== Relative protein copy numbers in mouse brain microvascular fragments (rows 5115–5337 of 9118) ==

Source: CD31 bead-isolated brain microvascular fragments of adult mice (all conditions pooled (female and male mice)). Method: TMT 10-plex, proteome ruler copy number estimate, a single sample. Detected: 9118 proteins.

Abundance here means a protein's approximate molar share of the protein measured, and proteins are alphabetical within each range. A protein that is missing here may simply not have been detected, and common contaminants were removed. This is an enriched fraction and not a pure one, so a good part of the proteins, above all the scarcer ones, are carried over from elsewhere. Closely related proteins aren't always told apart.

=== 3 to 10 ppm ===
RIKEN cDNA 2700097O09 gene (2700097O09Rik)
ATP-binding cassette sub-family B member 6 (Abcb6)
ATP-binding cassette sub-family F member 3 (Abcf3)
actinin alpha 4 (Actn4)
Actin-related protein 3B (Actr3b)
Activity-dependent neuroprotector homeobox protein (Adnp)
ArfGAP with GTPase domain, ankyrin repeat and PH domain 3 (Agap3)
Protein argonaute-3 (Ago3)
S-adenosylhomocysteine hydrolase-like 2 (Ahcyl2)
RAC-beta serine/threonine-protein kinase (Akt2)
Dolichyl pyrophosphate Glc1Man9GlcNAc2 alpha-1,3-glucosyltransferase (Alg8)
AP-3 complex subunit mu-2 (Ap3m2)
AP-4 complex subunit mu-1 (Ap4m1)
Cotranscriptional regulator ARB2A (Arb2a)
Brefeldin A-inhibited guanine nucleotide-exchange protein 2 (Arfgef2)
Rho GTPase-activating protein 10 (Arhgap10)
Rho GTPase-activating protein 18 (Arhgap18)
Rho GTPase-activating protein 5 (Arhgap5)
Armadillo repeat-containing protein 6 (Armc6)
Transcriptional regulator ATRX (Atrx)
UPF0415 protein C7orf25 homolog (AW209491)
Breast cancer anti-estrogen resistance protein 1 (Bcar1)
Branched-chain-amino-acid aminotransferase, cytosolic (Bcat1)
Biglycan (Bgn)
Polycomb complex protein BMI-1 (Bmi1)
BolA-like protein 2 (Bola2)
Ribosome biogenesis protein BOP1 (Bop1)
18S rRNA (guanine-N(7))-methyltransferase (Bud23)
Bystin (Bysl)
carbonic anhydrase 12 (Car12)
F-actin-uncapping protein LRRC16A (Carmil1)
CD59A glycoprotein (Cd59a)
congenital dyserythropoietic anemia, type I (human) (Cdan1)
Choline/ethanolaminephosphotransferase 1 (Cept1)
Chromodomain-helicase-DNA-binding protein 9 (Chd9)
Choline dehydrogenase, mitochondrial (Chdh)
Cysteine-rich hydrophobic domain-containing protein 2 (Chic2)
Charged multivesicular body protein 7 (Chmp7)
Metal transporter CNNM3 (Cnnm3)
Coilin (Coil)
Catechol O-methyltransferase domain-containing protein 1 (Comtd1)
Ciliary rootlet coiled-coil protein 2 (Crocc2)
CREB-regulated transcription coactivator 3 (Crtc3)
CXXC-type zinc finger protein 1 (Cxxc1)
m7GpppN-mRNA hydrolase (Dcp2)
Probable ATP-dependent RNA helicase DDX27 (Ddx27)
Dehydrogenase/reductase SDR family member 11 (Dhrs11)
Short-chain dehydrogenase/reductase 3 (Dhrs3)
DEAH (Asp-Glu-Ala-His) box polypeptide 16 (Dhx16)
ATP-dependent RNA helicase DHX8 (Dhx8)
Disco-interacting protein 2 homolog B (Dip2b)
DIS3-like exonuclease 2 (Dis3l2)
Dixin (Dixdc1)
Dystrophin-related protein 2 (Drp2)
Protein ecdysoneless homolog (Ecd)
Enhancer of mRNA-decapping protein 3 (Edc3)
ER degradation-enhancing alpha-mannosidase-like protein 3 (Edem3)
EF-hand calcium binding domain 14 (Efcab14)
eukaryotic translation initiation factor 2 alpha kinase 4 (Eif2ak4)
Translation initiation factor eIF2B subunit epsilon (Eif2b5)
eukaryotic translation initiation factor 4E member 2 (Eif4e2)
Alpha-endosulfine (Ensa)
Ectonucleoside triphosphate diphosphohydrolase 2 (Entpd2)
General transcription and DNA repair factor IIH helicase subunit XPD (Ercc2)
excision repair cross-complementing rodent repair deficiency, complementation group 4 (Ercc4)
Actin-associated protein FAM107A (Fam107a)
F-box only protein 38 (Fbxo38)
FRY microtubule binding protein (Fry)
Golgi-specific brefeldin A-resistance guanine nucleotide exchange factor 1 (Gbf1)
Glucose-induced degradation protein 4 homolog (Gid4)
Glutaminase kidney isoform, mitochondrial (Gls)
Bifunctional UDP-N-acetylglucosamine 2-epimerase/N-acetylmannosamine kinase (Gne)
Guanine nucleotide-binding protein-like 3 (Gnl3)
G-protein coupled receptor 37-like 1 (Gpr37l1)
glycerol kinase-like 1 (Gykl1)
Histone deacetylase 3 (Hdac3)
Serine protease HTRA1 (Htra1)
Iron-sulfur cluster assembly factor IBA57, mitochondrial (Iba57)
Little elongation complex subunit 2 (Ice2)
Importin-4 (Ipo4)
Inositol 1,4,5-trisphosphate-gated calcium channel ITPR2 (Itpr2)
Protein IWS1 homolog (Iws1)
Josephin domain containing 2 (Josd2)
Junctophilin-2 (Jph2)
K(lysine) acetyltransferase 2A (Kat2a)
Kin of IRRE-like protein 1 (Kirrel1)
Kruppel-like factor 3 (basic) (Klf3)
Krev interaction trapped protein 1 (Krit1)
Laminin subunit alpha-3 (Lama3)
Lipoyl synthase, mitochondrial (Lias)
Hormone-sensitive lipase (Lipe)
Leupaxin (Lpxn)
Leucine-rich repeat neuronal protein 3 (Lrrn3)
leukocyte specific transcript 1 (Lst1)
Microtubule-associated protein 1S (Map1s)
Microtubule-associated protein 2 (Map2)
MAP/microtubule affinity-regulating kinase 3 (Mark3)
microspherule protein 1 (Mcrs1)
Mediator of RNA polymerase II transcription subunit 20 (Med20)
7SK snRNA methylphosphate capping enzyme (Mepce)
methyltransferase like 3 (Mettl3)
rRNA N(6)-adenosine-methyltransferase METTL5 (Mettl5)
Mitofusin-1 (Mfn1)
major facilitator superfamily domain containing 6 (Mfsd6)
MICAL-like protein 2 (Micall2)
menage a trois 1 (Mnat1)
Vacuolar fusion protein MON1 homolog B (Mon1b)
Small ribosomal subunit protein uS5m (Mrps5)
Small ribosomal subunit protein uS7m (Mrps7)
Diphosphomevalonate decarboxylase (Mvd)
Myosin regulatory light chain 12B (Myl12b)
Myogenesis-regulating glycosidase (Myorg)
N-acetylglucosamine-1-phosphodiester alpha-N-acetylglucosaminidase (Nagpa)
RNA cytidine acetyltransferase (Nat10)
Nuclear factor 1 C-type (Nfic)
Nuclear factor NF-kappa-B p100 subunit (Nfkb2)
Magnesium transporter NIPA1 (Nipa1)
NOC2 like nucleolar associated transcriptional repressor (Noc2l)
Nucleolar protein 10 (Nol10)
NOP2 nucleolar protein (Nop2)
Neurogenic locus notch homolog protein 4 (Notch4)
Death domain-containing membrane protein NRADD (Nradd)
5'(3')-deoxyribonucleotidase, mitochondrial (Nt5m)
Cytosolic Fe-S cluster assembly factor NUBP1 (Nubp1)
nucleoporin 210 (Nup210)
Prolyl 3-hydroxylase OGFOD1 (Ogfod1)
Pre-B-cell leukemia transcription factor 1 (Pbx1)
Phosducin-like protein (Pdcl)
Histone lysine demethylase PHF8 (Phf8)
pleckstrin homology like domain, family B, member 1 (Phldb1)
Phosphatidylinositol 4-kinase beta (Pi4kb)
plexin domain containing 2 (Plxdc2)
Arginine/serine-rich protein PNISR (Pnisr)
purine-nucleoside phosphorylase 2 (Pnp2)
polymerase (DNA-directed), delta 3, accessory subunit (Pold3)
polymerase (RNA) II (DNA directed) polypeptide D (Polr2d)
protein only RNase P catalytic subunit (Prorp)
26S proteasome non-ATPase regulatory subunit 4 (Psmd4)
protein prenyltransferase alpha subunit repeat containing 1 (Ptar1)
Pentatricopeptide repeat-containing protein 2, mitochondrial (Ptcd2)
Receptor-type tyrosine-protein phosphatase zeta (Ptprz1)
tRNA pseudouridine synthase-like 1 (Pusl1)
Glutaminyl-peptide cyclotransferase-like protein (Qpctl)
Queuine tRNA-ribosyltransferase accessory subunit 2 (Qtrt2)
RAB3A interacting protein (Rab3ip)
Rab9 effector protein with kelch motifs (Rabepk)
Rab-like protein 3 (Rabl3)
Cell cycle checkpoint control protein RAD9A (Rad9a)
Rap guanine nucleotide exchange factor (GEF) 2 (Rapgef2)
Probable arginine--tRNA ligase, mitochondrial (Rars2)
Ras association domain-containing protein 2 (Rassf2)
RNA-binding protein 15 (Rbm15)
Rabenosyn-5 (Rbsn)
RNA terminal phosphate cyclase-like 1 (Rcl1)
RAB11 binding and LisH domain, coiled-coil and HEAT repeat containing (Relch)
Regulator of G-protein signaling 3 (Rgs3)
Inactive rhomboid protein 1 (Rhbdf1)
Chaperone Ric-8B (Ric8b)
Retinaldehyde-binding protein 1 (Rlbp1)
E3 ubiquitin-protein ligase RNF31 (Rnf31)
Active regulator of SIRT1 (Rps19bp1)
arginine/serine-rich coiled-coil 1 (Rsrc1)
Protein scribble homolog (Scrib)
Succinate dehydrogenase assembly factor 1, mitochondrial (Sdhaf1)
Semaphorin-4D (Sema4d)
Sentrin-specific protease 3 (Senp3)
Serpin B8 (Serpinb8)
SH2 domain-containing protein 3C (Sh2d3c)
SH3 domain-binding protein 5-like (Sh3bp5l)
Sialate O-acetylesterase (Siae)
Sickle tail protein (Skt)
Solute carrier family 22 member 6 (Slc22a6)
Equilibrative nucleoside transporter 3 (Slc29a3)
Probable proton-coupled zinc antiporter SLC30A3 (Slc30a3)
Solute carrier family 35 member F2 (Slc35f2)
solute carrier family 6 (neurotransmitter transporter), member 17 (Slc6a17)
Sodium/hydrogen exchanger 6 (Slc9a6)
SWI/SNF related, matrix associated, actin dependent regulator of chromatin, subfamily d, member 3 (Smarcd3)
Structural maintenance of chromosomes flexible hinge domain-containing protein 1 (Smchd1)
Sorting nexin-21 (Snx21)
sterol O-acyltransferase 1 (Soat1)
Polyprenal reductase (Srd5a3)
SLIT-ROBO Rho GTPase activating protein 3 (Srgap3)
signal recognition particle 9 (Srp9)
StAR-related lipid transfer protein 3 (Stard3)
Transcription initiation factor TFIID subunit 11 (Taf11)
TATA-box binding protein associated factor 5 (Taf5)
Serine/threonine-protein kinase TAO3 (Taok3)
Tax1-binding protein 1 homolog (Tax1bp1)
G/T mismatch-specific thymine DNA glycosylase (Tdg)
Trans-Golgi network integral membrane protein 1 (Tgoln1)
threonine aldolase 1 (Tha1)
TRAF-interacting protein with FHA domain-containing protein A (Tifa)
Metalloproteinase inhibitor 3 (Timp3)
transmembrane protein 134 (Tmem134)
transmembrane protein 143 (Tmem143)
transmembrane protein 181A (Tmem181a)
transmembrane protein 259 (Tmem259)
transmembrane protein 87B (Tmem87b)
TATA element modulatory factor (Tmf1)
DNA topoisomerase 3-beta-1 (Top3b)
Protein-tyrosine sulfotransferase 2 (Tpst2)
Tripartite motif-containing protein 2 (Trim2)
tripartite motif-containing 26 (Trim26)
tRNA methyltransferase 11 (Trmt11)
tRNA splicing endonuclease subunit 34 (Tsen34)
tetratricopeptide repeat domain 4 (Ttc4)
Gamma-taxilin (Txlng)
ubiquitination factor E4A (Ube4a)
E3 ubiquitin-protein ligase UBR1 (Ubr1)
Netrin receptor UNC5B (Unc5b)
ubiquitin specific peptidase 24 (Usp24)
U3 small nucleolar RNA-associated protein 6 homolog (Utp6)
Valine--tRNA ligase, mitochondrial (Vars2)
Vacuolar protein sorting-associated protein 37A (Vps37a)
WAPL cohesin release factor (Wapl)
WD repeat domain phosphoinositide-interacting protein 2 (Wipi2)
Serine/threonine-protein kinase WNK1 (Wnk1)
X-ray repair cross-complementing protein 5 (Xrcc5)
Zinc finger and BTB domain-containing protein 1 (Zbtb1)
Zinc finger protein 131 (Znf131)
Zinc finger protein 366 (Znf366)
Zinc-regulated GTPase metalloprotein activator 1 (Zng1)